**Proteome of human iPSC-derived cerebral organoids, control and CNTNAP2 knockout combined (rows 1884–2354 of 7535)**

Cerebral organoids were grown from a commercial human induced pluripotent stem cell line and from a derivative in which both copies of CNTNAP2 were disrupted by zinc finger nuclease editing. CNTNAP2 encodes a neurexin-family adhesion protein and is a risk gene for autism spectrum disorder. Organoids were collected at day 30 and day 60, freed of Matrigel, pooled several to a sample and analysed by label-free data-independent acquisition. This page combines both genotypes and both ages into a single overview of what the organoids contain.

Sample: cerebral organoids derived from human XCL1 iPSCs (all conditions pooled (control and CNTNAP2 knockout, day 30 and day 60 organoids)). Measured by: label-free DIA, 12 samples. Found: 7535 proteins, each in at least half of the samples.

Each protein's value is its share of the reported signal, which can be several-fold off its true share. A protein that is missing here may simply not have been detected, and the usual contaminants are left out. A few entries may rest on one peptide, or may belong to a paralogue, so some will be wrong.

| symbol | protein name | share (ppm) |
| --- | --- | --- |
| CYB5R1 | NADH-cytochrome b5 reductase 1 | 64 |
| BZW2 | eIF5-mimic protein 1 | 64 |
| PLGRKT | Plasminogen receptor (KT) | 64 |
| MAP1S | Microtubule-associated protein 1S | 64 |
| GLRX5 | Glutaredoxin-related protein 5, mitochondrial | 64 |
| FBN2 | Fibrillin-2 | 64 |
| TOP2A | DNA topoisomerase 2-alpha | 64 |
| LAMTOR3 | Ragulator complex protein LAMTOR3 | 64 |
| HIKESHI | Protein Hikeshi | 64 |
| KHDRBS3 | KH domain-containing, RNA-binding, signal transduction-associated protein 3 | 64 |
| GCDH | Glutaryl-CoA dehydrogenase, mitochondrial | 64 |
| RRP12 | RRP12-like protein | 64 |
| CDK2 | Cyclin-dependent kinase 2 | 64 |
| MTREX | Exosome RNA helicase MTR4 | 64 |
| TMEM258 | Dolichyl-diphosphooligosaccharide--protein glycosyltransferase subunit TMEM258 | 64 |
| SENP3 | Sentrin-specific protease 3 | 64 |
| STRBP | Spermatid perinuclear RNA-binding protein | 64 |
| ILK | Scaffold protein ILK | 64 |
| PRRC1 | Protein PRRC1 | 63 |
| AHCYL1 | S-adenosylhomocysteine hydrolase-like protein 1 | 63 |
| PPP4C | Serine/threonine-protein phosphatase 4 catalytic subunit | 63 |
| TMED4 | Transmembrane emp24 domain-containing protein 4 | 63 |
| NCSTN | Nicastrin | 63 |
| EML1 | Echinoderm microtubule-associated protein-like 1 | 63 |
| UMPS | Uridine 5'-monophosphate synthase | 63 |
| LAMTOR1 | Ragulator complex protein LAMTOR1 | 63 |
| RHOG | Rho-related GTP-binding protein RhoG | 63 |
| GTPBP1 | GTP-binding protein 1 | 63 |
| DLG1 | Disks large homolog 1 | 63 |
| TRAPPC3 | Trafficking protein particle complex subunit 3 | 62 |
| ABCD3 | ATP-binding cassette sub-family D member 3 | 62 |
| ACOT9 | Acyl-coenzyme A thioesterase 9, mitochondrial | 62 |
| ACBD3 | Golgi resident protein GCP60 | 62 |
| OSGEP | tRNA N6-adenosine threonylcarbamoyltransferase | 62 |
| UCHL5 | Ubiquitin carboxyl-terminal hydrolase isozyme L5 | 62 |
| PDGFD | Platelet-derived growth factor D | 62 |
| SEC24D | Protein transport protein Sec24D | 62 |
| GCN1 | Stalled ribosome sensor GCN1 | 62 |
| DRG1 | Developmentally-regulated GTP-binding protein 1 | 62 |
| SEC24B | Protein transport protein Sec24B | 62 |
| COX17 | Cytochrome c oxidase copper chaperone | 62 |
| KIN | DNA/RNA-binding protein KIN17 | 62 |
| IARS2 | Isoleucine--tRNA ligase, mitochondrial | 62 |
| PFDN6 | Prefoldin subunit 6 | 62 |
| ACTN2 | Alpha-actinin-2 | 62 |
| NELFE | Negative elongation factor E | 62 |
| FAM50A | Protein FAM50A | 62 |
| SLC44A2 | Choline transporter-like protein 2 | 62 |
| UNC119B | Protein unc-119 homolog B | 62 |
| DCAF7 | DDB1- and CUL4-associated factor 7 | 62 |
| MYL6B | Myosin light chain 6B | 62 |
| MYO18A |  | 62 |
| NUP210 | Nuclear pore membrane glycoprotein 210 | 61 |
| AKR1D1 | Aldo-keto reductase family 1 member D1 | 61 |
| TSNAX | Translin-associated protein X | 61 |
| PSMD9 | 26S proteasome non-ATPase regulatory subunit 9 | 61 |
| CDS2 | Phosphatidate cytidylyltransferase 2 | 61 |
| DPP7 | Dipeptidyl peptidase 2 | 61 |
| LIG3 | DNA ligase 3 | 61 |
| USP11 | Ubiquitin carboxyl-terminal hydrolase 11 | 61 |
| LCMT1 | Leucine carboxyl methyltransferase 1 | 61 |
| SFXN3 | Sideroflexin-3 | 61 |
| NUBP1 | Cytosolic Fe-S cluster assembly factor NUBP1 | 61 |
| WBP11 | WW domain-binding protein 11 | 61 |
| COG6 | Conserved oligomeric Golgi complex subunit 6 | 61 |
| RBM22 | Pre-mRNA-splicing factor RBM22 | 61 |
| ARID1B | AT-rich interactive domain-containing protein 1B | 61 |
| CTNNA2 | Catenin alpha-2 | 61 |
| CMAS | N-acylneuraminate cytidylyltransferase | 61 |
| ACTR10 | Actin-related protein 10 | 61 |
| PALLD | Palladin | 61 |
| CORO7 | Coronin-7 | 61 |
| AGPS | Alkyldihydroxyacetonephosphate synthase, peroxisomal | 60 |
| PARVA | Alpha-parvin | 60 |
| COASY | Bifunctional coenzyme A synthase | 60 |
| PPM1B | Protein phosphatase 1B | 60 |
| ANK2 | Ankyrin-2 | 60 |
| LPP | Lipoma-preferred partner | 60 |
| OPA1 | Dynamin-like GTPase OPA1, mitochondrial | 60 |
| TOMM70 | Mitochondrial import receptor subunit TOM70 | 60 |
| ARPIN | Arpin | 60 |
| DPM1 | Dolichol-phosphate mannosyltransferase subunit 1 | 60 |
| VPS26B | Vacuolar protein sorting-associated protein 26B | 60 |
| HTATSF1 | 17S U2 SnRNP complex component HTATSF1 | 60 |
| CYBC1 | Cytochrome b-245 chaperone 1 | 60 |
| NRDC | Nardilysin | 60 |
| CBFB | Core-binding factor subunit beta | 60 |
| CDK5RAP3 | CDK5 regulatory subunit-associated protein 3 | 60 |
| ITPA | Inosine triphosphate pyrophosphatase | 60 |
| CD46 | Membrane cofactor protein | 60 |
| CCDC47 | PAT complex subunit CCDC47 | 60 |
| THOC1 | THO complex subunit 1 | 60 |
| CELF2 | CUGBP Elav-like family member 2 | 60 |
| CALB2 | Calretinin | 60 |
| HMGN4 | High mobility group nucleosome-binding domain-containing protein 4 | 60 |
| MGST2 | Microsomal glutathione S-transferase 2 | 60 |
| NUP54 | Nucleoporin p54 | 60 |
| MMAB | Corrinoid adenosyltransferase MMAB | 59 |
| RNMT | mRNA cap guanine-N(7) methyltransferase | 59 |
| MARK3 | MAP/microtubule affinity-regulating kinase 3 | 59 |
| URM1 | Ubiquitin-related modifier 1 | 59 |
| NCLN | BOS complex subunit NCLN | 59 |
| STK24 | Serine/threonine-protein kinase 24 | 59 |
| SLC25A12 | Electrogenic aspartate/glutamate antiporter SLC25A12, mitochondrial | 59 |
| GOLGA2 | Golgin subfamily A member 2 | 59 |
| P3H1 | Prolyl 3-hydroxylase 1 | 59 |
| NDUFB1 | NADH dehydrogenase [ubiquinone] 1 beta subcomplex subunit 1 | 59 |
| MPP2 | MAGUK p55 subfamily member 2 | 59 |
| PPP4R2 | Serine/threonine-protein phosphatase 4 regulatory subunit 2 | 59 |
| ATP5MJ | ATP synthase F(0) complex subunit j, mitochondrial | 59 |
| FN3KRP | Ketosamine-3-kinase | 59 |
| ACSL4 | Long-chain-fatty-acid--CoA ligase 4 | 58 |
| SRP54 | Signal recognition particle subunit SRP54 | 58 |
| LRRC4B | Leucine-rich repeat-containing protein 4B | 58 |
| YY1 | Transcriptional repressor protein YY1 | 58 |
| AIMP2 | Aminoacyl tRNA synthase complex-interacting multifunctional protein 2 | 58 |
| IPO4 | Importin-4 | 58 |
| QTRT1 | Queuine tRNA-ribosyltransferase catalytic subunit 1 | 58 |
| RAI14 | Ankycorbin | 58 |
| GDAP1L1 | Ganglioside-induced differentiation-associated protein 1-like 1 | 58 |
| RBM26 | RNA-binding protein 26 | 58 |
| RSF1 | Remodeling and spacing factor 1 | 58 |
| ARRB2 | Beta-arrestin-2 | 58 |
| NIBAN2 | Protein Niban 2 | 58 |
| NAP1L5 | Nucleosome assembly protein 1-like 5 | 58 |
| L1CAM | Neural cell adhesion molecule L1 | 58 |
| HEXA | Beta-hexosaminidase subunit alpha | 58 |
| MFN2 | Mitofusin-2 | 58 |
| CACNA2D1 | Voltage-dependent calcium channel subunit alpha-2/delta-1 | 57 |
| Myh9 |  | 57 |
| PPP6C | Serine/threonine-protein phosphatase 6 catalytic subunit | 57 |
| EIF2AK2 | Interferon-induced, double-stranded RNA-activated protein kinase | 57 |
| COL5A2 | Collagen alpha-2(V) chain | 57 |
| POLR2H | DNA-directed RNA polymerases I, II, and III subunit RPABC3 | 57 |
| SMAP1 | Stromal membrane-associated protein 1 | 57 |
| BCL2L13 | Bcl-2-like protein 13 | 57 |
| UBE2R2 | Ubiquitin-conjugating enzyme E2 R2 | 57 |
| YIF1B | Protein YIF1B | 57 |
| GNG5 | Guanine nucleotide-binding protein G(I)/G(S)/G(O) subunit gamma-5 | 57 |
| SUPT5H | Transcription elongation factor SPT5 | 57 |
| POLR2E | DNA-directed RNA polymerases I, II, and III subunit RPABC1 | 57 |
| NUP50 | Nuclear pore complex protein Nup50 | 57 |
| HK2 | Hexokinase-2 | 57 |
| RAB33A | Ras-related protein Rab-33A | 57 |
| CTNNBL1 | Beta-catenin-like protein 1 | 57 |
| EIF2S3 | Eukaryotic translation initiation factor 2 subunit 3 | 57 |
| HECTD1 | E3 ubiquitin-protein ligase HECTD1 | 57 |
| ASNS | Asparagine synthetase [glutamine-hydrolyzing] | 57 |
| UBE3A | Ubiquitin-protein ligase E3A | 57 |
| CSNK1A1 | Casein kinase I isoform alpha | 57 |
| DNAJC7 | DnaJ homolog subfamily C member 7 | 57 |
| SARM1 | NAD(+) hydrolase SARM1 | 57 |
| PSME3 | Proteasome activator complex subunit 3 | 57 |
| CTBP1 | C-terminal-binding protein 1 | 57 |
| GATAD2B | Transcriptional repressor p66-beta | 57 |
| BAZ2A | Bromodomain adjacent to zinc finger domain protein 2A | 57 |
| UBR4 | E3 ubiquitin-protein ligase UBR4 | 57 |
| YES1 | Tyrosine-protein kinase Yes | 57 |
| TP53I11 | Tumor protein p53-inducible protein 11 | 57 |
| ATP6V0A1 | V-type proton ATPase 116 kDa subunit a 1 | 57 |
| LSM14A | Protein LSM14 homolog A | 57 |
| LGALS3BP | Galectin-3-binding protein | 57 |
| SHPK | Sedoheptulokinase | 57 |
| SRPRB | Signal recognition particle receptor subunit beta | 56 |
| NT5C2 | Cytosolic purine 5'-nucleotidase | 56 |
| NUP133 | Nuclear pore complex protein Nup133 | 56 |
| UQCC3 | Ubiquinol-cytochrome-c reductase complex assembly factor 3 | 56 |
| SART1 | U4/U6.U5 tri-snRNP-associated protein 1 | 56 |
| ARIH1 | E3 ubiquitin-protein ligase ARIH1 | 56 |
| PBX1 | Pre-B-cell leukemia transcription factor 1 | 56 |
| GALC | Galactocerebrosidase | 56 |
| SBDS | Ribosome maturation protein SBDS | 56 |
| STX4 | Syntaxin-4 | 56 |
| NT5DC2 | 5'-nucleotidase domain-containing protein 2 | 56 |
| MIEN1 | Migration and invasion enhancer 1 | 56 |
| ACTR1B | Beta-centractin | 56 |
| GMPPA | Mannose-1-phosphate guanylyltransferase regulatory subunit alpha | 56 |
| FBXO22 | F-box only protein 22 | 56 |
| VPS25 | Vacuolar protein-sorting-associated protein 25 | 56 |
| ACOX1 | Peroxisomal acyl-coenzyme A oxidase 1 | 56 |
| BIN1 | Myc box-dependent-interacting protein 1 | 56 |
| PSMG1 | Proteasome assembly chaperone 1 | 56 |
| MYO1B | Unconventional myosin-Ib | 55 |
| EPB41L1 | Band 4.1-like protein 1 | 55 |
| AGO1 | Protein argonaute-1 | 55 |
| MYO5A | Unconventional myosin-Va | 55 |
| LRRFIP1 | Leucine-rich repeat flightless-interacting protein 1 | 55 |
| NRBP1 | Nuclear receptor-binding protein | 55 |
| TWF1 | Twinfilin-1 | 55 |
| ABCB6 | ATP-binding cassette sub-family B member 6 | 55 |
| LRRC40 | Leucine-rich repeat-containing protein 40 | 55 |
| ABI3BP | Target of Nesh-SH3 | 55 |
| PELP1 | Proline-, glutamic acid- and leucine-rich protein 1 | 55 |
| PRPF4 | U4/U6 small nuclear ribonucleoprotein Prp4 | 55 |
| ACP2 | Lysosomal acid phosphatase | 55 |
| ITSN1 | Intersectin-1 | 55 |
| WDR82 | WD repeat-containing protein 82 | 55 |
| MGST3 | Glutathione S-transferase 3, mitochondrial | 55 |
| POLR2A | DNA-directed RNA polymerase II subunit RPB1 | 55 |
| SPCS1 | Signal peptidase complex subunit 1 | 55 |
| PTPRZ1 | Receptor-type tyrosine-protein phosphatase zeta | 55 |
| SIGMAR1 | Sigma non-opioid intracellular receptor 1 | 55 |
| C11orf68 | UPF0696 protein C11orf68 | 55 |
| CADM4 | Cell adhesion molecule 4 | 55 |
| APC2 | Adenomatous polyposis coli protein 2 | 54 |
| DIAPH1 | Protein diaphanous homolog 1 | 54 |
| MAGT1 | Dolichyl-diphosphooligosaccharide--protein glycosyltransferase subunit MAGT1 | 54 |
| PAF1 | RNA polymerase II-associated factor 1 homolog | 54 |
| CHMP5 | Charged multivesicular body protein 5 | 54 |
| CNOT7 | CCR4-NOT transcription complex subunit 7 | 54 |
| DHX30 | ATP-dependent RNA helicase DHX30 | 54 |
| THOP1 | Thimet oligopeptidase | 54 |
| COL26A1 | Collagen alpha-1(XXVI) chain | 54 |
| SRGAP3 | SLIT-ROBO Rho GTPase-activating protein 3 | 54 |
| UBL4A | Ubiquitin-like protein 4A | 54 |
| POMGNT2 | Protein O-linked-mannose beta-1,4-N-acetylglucosaminyltransferase 2 | 54 |
| MAP4K4 | Mitogen-activated protein kinase kinase kinase kinase 4 | 54 |
| SDC2 | Syndecan-2 | 54 |
| PPIL3 | Peptidyl-prolyl cis-trans isomerase-like 3 | 54 |
| PIR | Pirin | 54 |
| MYL1 | Myosin light chain 1/3, skeletal muscle isoform | 54 |
| HIP1 | Huntingtin-interacting protein 1 | 54 |
| PPP1R10 | Serine/threonine-protein phosphatase 1 regulatory subunit 10 | 54 |
| GPC6 | Glypican-6 | 54 |
| LAMTOR2 | Ragulator complex protein LAMTOR2 | 54 |
| ARPP19 | cAMP-regulated phosphoprotein 19 | 54 |
| EXOC5 | Exocyst complex component 5 | 54 |
| CHMP6 | Charged multivesicular body protein 6 | 54 |
| DPM3 | Dolichol-phosphate mannosyltransferase subunit 3 | 53 |
| LANCL2 | LanC-like protein 2 | 53 |
| SYT1 | Synaptotagmin-1 | 53 |
| LRPAP1 | Alpha-2-macroglobulin receptor-associated protein | 53 |
| AIP | AH receptor-interacting protein | 53 |
| SEPTIN4 | Septin-4 | 53 |
| SAFB2 | Scaffold attachment factor B2 | 53 |
| RANBP2 | E3 SUMO-protein ligase RanBP2 | 53 |
| ALCAM | CD166 antigen | 53 |
| SNX3 | Sorting nexin-3 | 53 |
| GCA | Grancalcin | 53 |
| NDUFA4 | Cytochrome c oxidase subunit NDUFA4 | 53 |
| SVIL | Supervillin | 53 |
| GFM1 | Elongation factor G, mitochondrial | 53 |
| MMS19 | MMS19 nucleotide excision repair protein homolog | 53 |
| DCLK2 | Serine/threonine-protein kinase DCLK2 | 53 |
| ROCK2 | Rho-associated protein kinase 2 | 53 |
| AIDA | Axin interactor, dorsalization-associated protein | 53 |
| MYBBP1A | Myb-binding protein 1A | 53 |
| SQLE | Squalene monooxygenase | 53 |
| SNF8 | Vacuolar-sorting protein SNF8 | 53 |
| NUP37 | Nucleoporin Nup37 | 53 |
| IK | Protein Red | 53 |
| EXOSC8 | Exosome complex component RRP43 | 53 |
| ARHGAP35 | Rho GTPase-activating protein 35 | 53 |
| TKFC | Triokinase/FMN cyclase | 53 |
| UBE2Z | Ubiquitin-conjugating enzyme E2 Z | 53 |
| ATP6V1F | V-type proton ATPase subunit F | 53 |
| EIF4EBP1 | Eukaryotic translation initiation factor 4E-binding protein 1 | 53 |
| FIBP | Acidic fibroblast growth factor intracellular-binding protein | 53 |
| KRTCAP2 | Dolichyl-diphosphooligosaccharide--protein glycosyltransferase subunit KCP2 | 53 |
| CENPU | Centromere protein U | 52 |
| RELA | Transcription factor p65 | 52 |
| ASCC3 | Activating signal cointegrator 1 complex subunit 3 | 52 |
| NDUFS4 | NADH dehydrogenase [ubiquinone] iron-sulfur protein 4, mitochondrial | 52 |
| PDXDC1 | Pyridoxal-dependent decarboxylase domain-containing protein 1 | 52 |
| SARS2 | Serine--tRNA ligase, mitochondrial | 52 |
| PBRM1 | Protein polybromo-1 | 52 |
| GAPVD1 | GTPase-activating protein and VPS9 domain-containing protein 1 | 52 |
| DCPS | m7GpppX diphosphatase | 52 |
| MPC2 | Mitochondrial pyruvate carrier 2 | 52 |
| CD2BP2 | CD2 antigen cytoplasmic tail-binding protein 2 | 52 |
| RAB3B | Ras-related protein Rab-3B | 52 |
| PRKRA | Interferon-inducible double-stranded RNA-dependent protein kinase activator A | 52 |
| FNBP1L | Formin-binding protein 1-like | 52 |
| PPP5C | Serine/threonine-protein phosphatase 5 | 52 |
| SF3B6 | Splicing factor 3B subunit 6 | 52 |
| CD99L2 | CD99 antigen-like protein 2 | 52 |
| TUSC3 | Dolichyl-diphosphooligosaccharide--protein glycosyltransferase subunit TUSC3 | 52 |
| PDCL | Phosducin-like protein | 51 |
| NDUFAB1 | Acyl carrier protein, mitochondrial | 51 |
| SYMPK | Symplekin | 51 |
| EXOC7 | Exocyst complex component 7 | 51 |
| TIMM44 | Mitochondrial import inner membrane translocase subunit TIM44 | 51 |
| MRC2 | C-type mannose receptor 2 | 51 |
| RHOB | Rho-related GTP-binding protein RhoB | 51 |
| TPP1 | Tripeptidyl-peptidase 1 | 51 |
| ARG2 | Arginase-2, mitochondrial | 51 |
| SCRIB |  | 51 |
| NUP43 | Nucleoporin Nup43 | 51 |
| UBQLN1 | Ubiquilin-1 | 51 |
| CRACD | Capping protein-inhibiting regulator of actin dynamics | 51 |
| CDIPT | CDP-diacylglycerol--inositol 3-phosphatidyltransferase | 51 |
| SUPT6H | Transcription elongation factor SPT6 | 51 |
| ABHD16A | Phosphatidylserine lipase ABHD16A | 51 |
| USP10 | Ubiquitin carboxyl-terminal hydrolase 10 | 51 |
| PTGFRN | Prostaglandin F2 receptor negative regulator | 51 |
| EPS15L1 | Epidermal growth factor receptor substrate 15-like 1 | 51 |
| TTC17 | Tetratricopeptide repeat protein 17 | 51 |
| MCCC1 | Methylcrotonoyl-CoA carboxylase subunit alpha, mitochondrial | 51 |
| RFC5 | Replication factor C subunit 5 | 51 |
| ATP6V1G1 | V-type proton ATPase subunit G 1 | 51 |
| NGDN | Neuroguidin | 51 |
| FOXG1 | Forkhead box protein G1 | 51 |
| NUCB2 | Nucleobindin-2 | 51 |
| EXOC4 | Exocyst complex component 4 | 51 |
| PTPN1 | Tyrosine-protein phosphatase non-receptor type 1 | 51 |
| TRAPPC4 | Trafficking protein particle complex subunit 4 | 51 |
| ABI1 | Abl interactor 1 | 51 |
| FXYD6 | FXYD domain-containing ion transport regulator 6 | 51 |
| BCAM | Basal cell adhesion molecule | 51 |
| PPIG | Peptidyl-prolyl cis-trans isomerase G | 51 |
| WDR5 | WD repeat-containing protein 5 | 50 |
| DRG2 | Developmentally-regulated GTP-binding protein 2 | 50 |
| GPX8 | Probable glutathione peroxidase 8 | 50 |
| HRAS | GTPase HRas | 50 |
| CUL5 | Cullin-5 | 50 |
| SEC23IP | SEC23-interacting protein | 50 |
| BPNT1 | 3'(2'),5'-bisphosphate nucleotidase 1 | 50 |
| FN3K | Fructosamine-3-kinase | 50 |
| HPRT1 | Hypoxanthine-guanine phosphoribosyltransferase | 50 |
| FAM98A | Protein FAM98A | 50 |
| DDX18 | ATP-dependent RNA helicase DDX18 | 50 |
| ARHGEF2 | Rho guanine nucleotide exchange factor 2 | 50 |
| FKBP9 | Peptidyl-prolyl cis-trans isomerase FKBP9 | 50 |
| WLS | Protein wntless homolog | 50 |
| DNAJA4 | DnaJ homolog subfamily A member 4 | 50 |
| GPX7 | Glutathione peroxidase 7 | 50 |
| C19orf53 | Leydig cell tumor 10 kDa protein homolog | 50 |
| TBC1D15 | TBC1 domain family member 15 | 50 |
| DSP | Desmoplakin | 50 |
| PRPF3 | U4/U6 small nuclear ribonucleoprotein Prp3 | 50 |
| ADO | 2-aminoethanethiol dioxygenase | 50 |
| LSM14B | Protein LSM14 homolog B | 50 |
| ILVBL | 2-hydroxyacyl-CoA lyase 2 | 50 |
| MTMR1 | Phosphatidylinositol-3-phosphate phosphatase MTMR1 | 50 |
| IER3IP1 | Immediate early response 3-interacting protein 1 | 50 |
| RRP1B | Ribosomal RNA processing protein 1 homolog B | 50 |
| STAU1 | Double-stranded RNA-binding protein Staufen homolog 1 | 50 |
| DNAJC11 | DnaJ homolog subfamily C member 11 | 50 |
| GSK3A | Glycogen synthase kinase-3 alpha | 50 |
| ARL8A | ADP-ribosylation factor-like protein 8A | 49 |
| SEH1L | Nucleoporin SEH1 | 49 |
| PC | Pyruvate carboxylase, mitochondrial | 49 |
| CRAT | Carnitine O-acetyltransferase | 49 |
| WASL | Actin nucleation-promoting factor WASL | 49 |
| OSBPL8 | Oxysterol-binding protein-related protein 8 | 49 |
| PALM2 |  | 49 |
| TBC1D24 | TBC1 domain family member 24 | 49 |
| AP3S1 | AP-3 complex subunit sigma-1 | 49 |
| RNF114 | E3 ubiquitin-protein ligase RNF114 | 49 |
| OCIAD1 | OCIA domain-containing protein 1 | 49 |
| ERC1 | ELKS/Rab6-interacting/CAST family member 1 | 49 |
| TIGAR | Fructose-2,6-bisphosphatase TIGAR | 49 |
| ACAD9 | Complex I assembly factor ACAD9, mitochondrial | 49 |
| TUBGCP2 | Gamma-tubulin complex component 2 | 49 |
| NUP214 | Nuclear pore complex protein Nup214 | 49 |
| PTRHD1 | Putative peptidyl-tRNA hydrolase PTRHD1 | 49 |
| INPPL1 | Phosphatidylinositol 3,4,5-trisphosphate 5-phosphatase 2 | 49 |
| NDRG1 | Protein NDRG1 | 49 |
| METTL26 | Methyltransferase-like 26 | 49 |
| DHRS7 | Dehydrogenase/reductase SDR family member 7 | 49 |
| MTX2 | Metaxin-2 | 49 |
| NDRG4 | Protein NDRG4 | 49 |
| PIP4K2B | Phosphatidylinositol 5-phosphate 4-kinase type-2 beta | 49 |
| NOC2L | Nucleolar complex protein 2 homolog | 49 |
| AARS2 | Alanine--tRNA ligase, mitochondrial | 49 |
| CSTF1 | Cleavage stimulation factor subunit 1 | 49 |
| AGPAT4 | 1-acyl-sn-glycerol-3-phosphate acyltransferase delta | 49 |
| ANKFY1 | Rabankyrin-5 | 49 |
| CDC73 | Parafibromin | 49 |
| WBP2 | WW domain-binding protein 2 | 49 |
| DNMT1 | DNA (cytosine-5)-methyltransferase 1 | 49 |
| ARMCX3 | Armadillo repeat-containing X-linked protein 3 | 49 |
| IGF1R | Insulin-like growth factor 1 receptor | 49 |
| PCBD1 | Pterin-4-alpha-carbinolamine dehydratase | 49 |
| HOOK3 | Protein Hook homolog 3 | 49 |
| RPS27L | Ribosomal protein eS27-like | 48 |
| PRKCA | Protein kinase C alpha type | 48 |
| COPE | Coatomer subunit epsilon | 48 |
| POLR2C | DNA-directed RNA polymerase II subunit RPB3 | 48 |
| PTPRS | Receptor-type tyrosine-protein phosphatase S | 48 |
| RAB4A | Ras-related protein Rab-4A | 48 |
| CAB39 | Calcium-binding protein 39 | 48 |
| IPO11 | Importin-11 | 48 |
| STAU2 | Double-stranded RNA-binding protein Staufen homolog 2 | 48 |
| FERMT2 | Fermitin family homolog 2 | 48 |
| KPNA6 | Importin subunit alpha-7 | 48 |
| PAXX | Protein PAXX | 48 |
| YTHDF3 | YTH domain-containing family protein 3 | 48 |
| AKAP8L | A-kinase anchor protein 8-like | 48 |
| SPARC | SPARC | 48 |
| CSRP1 | Cysteine and glycine-rich protein 1 | 48 |
| SKIV2L |  | 48 |
| SLC41A3 | Solute carrier family 41 member 3 | 48 |
| LIMA1 | LIM domain and actin-binding protein 1 | 48 |
| USP47 | Ubiquitin carboxyl-terminal hydrolase 47 | 48 |
| NECAP1 | Adaptin ear-binding coat-associated protein 1 | 48 |
| DCTN5 | Dynactin subunit 5 | 48 |
| PACS1 | Phosphofurin acidic cluster sorting protein 1 | 48 |
| NME3 | Nucleoside diphosphate kinase 3 | 48 |
| WIZ | Protein Wiz | 48 |
| VAC14 | Protein VAC14 homolog | 48 |
| NCS1 | Neuronal calcium sensor 1 | 48 |
| NELFA | Negative elongation factor A | 48 |
| CHERP | Calcium homeostasis endoplasmic reticulum protein | 48 |
| HMOX2 | Heme oxygenase 2 | 48 |
| RAB3GAP2 | Rab3 GTPase-activating protein non-catalytic subunit | 48 |
| MTX1 | Metaxin-1 | 48 |
| TST | Thiosulfate sulfurtransferase | 48 |
| PPM1F | Protein phosphatase 1F | 48 |
| AEBP1 | Adipocyte enhancer-binding protein 1 | 48 |
| CRTAP | Cartilage-associated protein | 48 |
| NOP2 | 28S rRNA (cytosine(4447)-C(5))-methyltransferase | 48 |
| PXDN | Peroxidasin homolog | 47 |
| CUL1 | Cullin-1 | 47 |
| NDUFV3 | NADH dehydrogenase [ubiquinone] flavoprotein 3, mitochondrial | 47 |
| CPSF3 | Cleavage and polyadenylation specificity factor subunit 3 | 47 |
| NIT2 | Omega-amidase NIT2 | 47 |
| GRPEL1 | GrpE protein homolog 1, mitochondrial | 47 |
| SOGA3 |  | 47 |
| PTGR2 | Prostaglandin reductase 2 | 47 |
| ATL3 | Atlastin-3 | 47 |
| OSBPL11 | Oxysterol-binding protein-related protein 11 | 47 |
| EXOSC10 | Exosome complex component 10 | 47 |
| SSH3 | Protein phosphatase Slingshot homolog 3 | 47 |
| ANXA3 | Annexin A3 | 47 |
| ARL2 | ADP-ribosylation factor-like protein 2 | 47 |
| AQR | RNA helicase aquarius | 47 |
| SMCHD1 | Structural maintenance of chromosomes flexible hinge domain-containing protein 1 | 47 |
| NDUFA8 | NADH dehydrogenase [ubiquinone] 1 alpha subcomplex subunit 8 | 47 |
| VPS16 | Vacuolar protein sorting-associated protein 16 homolog | 47 |
| PPIF | Peptidyl-prolyl cis-trans isomerase F, mitochondrial | 47 |
| EBNA1BP2 | Probable rRNA-processing protein EBP2 | 47 |
| MORF4L1 | Mortality factor 4-like protein 1 | 47 |
| SEC23B | Protein transport protein Sec23B | 47 |
| RMDN1 | Regulator of microtubule dynamics protein 1 | 47 |
| NAT10 | RNA cytidine acetyltransferase | 46 |
| NDUFB8 | NADH dehydrogenase [ubiquinone] 1 beta subcomplex subunit 8, mitochondrial | 46 |
| POFUT2 | GDP-fucose protein O-fucosyltransferase 2 | 46 |
| ACSS2 | Acetyl-coenzyme A synthetase, cytoplasmic | 46 |
| NARS2 | Asparaginyl-tRNA synthetase | 46 |
| SPTBN2 | Spectrin beta chain, non-erythrocytic 2 | 46 |
| SULT1A1 | Sulfotransferase 1A1 | 46 |
| GMFB | Glia maturation factor beta | 46 |
| TRIP12 | E3 ubiquitin-protein ligase TRIP12 | 46 |
| CLTB | Clathrin light chain B | 46 |
| NUBP2 | Cytosolic Fe-S cluster assembly factor NUBP2 | 46 |
| ELMOD2 | ELMO domain-containing protein 2 | 46 |
| FRK | Tyrosine-protein kinase FRK | 46 |
| TBC1D5 | TBC1 domain family member 5 | 46 |
| CMTR1 | Cap-specific mRNA (nucleoside-2'-O-)-methyltransferase 1 | 46 |
| TMEM33 | Transmembrane protein 33 | 46 |
| AP1S1 | AP-1 complex subunit sigma-1A | 46 |
| TSR1 | Pre-rRNA-processing protein TSR1 homolog | 46 |
| HPF1 | Histone PARylation factor 1 | 46 |
| NXF1 | Nuclear RNA export factor 1 | 46 |
| MRPS36 |  | 46 |
| YBX3 | Y-box-binding protein 3 | 46 |
| MEX3A | RNA-binding protein MEX3A | 46 |
| CYRIA | CYFIP-related Rac1 interactor A | 46 |
| CHMP3 | Charged multivesicular body protein 3 | 46 |
| RFC3 | Replication factor C subunit 3 | 46 |
| GET4 | Golgi to ER traffic protein 4 homolog | 46 |
| GLCE | D-glucuronyl C5-epimerase | 46 |
| SHTN1 | Shootin-1 | 46 |
| TM9SF2 | Transmembrane 9 superfamily member 2 | 46 |
| RABEP1 | Rab GTPase-binding effector protein 1 | 46 |
| GSTT1 | Glutathione S-transferase theta-1 | 46 |
| EXOC6B | Exocyst complex component 6B | 46 |
| CRYL1 | Lambda-crystallin homolog | 46 |
| DPF2 | Zinc finger protein ubi-d4 | 46 |
| TSPAN3 | Tetraspanin-3 | 46 |